**STAM2 (Signal transducing adaptor molecule 2) in Chlorocebus sabaeus**

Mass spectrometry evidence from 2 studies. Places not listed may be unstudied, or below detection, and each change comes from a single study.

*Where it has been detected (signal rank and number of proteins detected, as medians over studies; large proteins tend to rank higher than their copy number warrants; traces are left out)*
- Vero E6 cells (Chlorocebus sabaeus with Severe acute respiratory syndrome coronavirus 2); rank 3300 of 6100 (1 study)
- Vero E6 cells; rank 3300 of 6100 (1 study)
- COS-7 cells; rank 4100 of 7900 (1 study)